== EGM_08902 ER-Golgi intermediate compartment 53 kDa protein, Macaca fascicularis [G7PWV9] ==

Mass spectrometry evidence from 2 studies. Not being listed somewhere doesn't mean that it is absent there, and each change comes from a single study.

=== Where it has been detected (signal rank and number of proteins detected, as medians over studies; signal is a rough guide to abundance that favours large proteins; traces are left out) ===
- spinal cord — rank 2100 of 5200 (1 study)
- cerebral cortex — rank 2200 of 5300 (1 study)
- liver — rank 2600 of 4300 (1 study)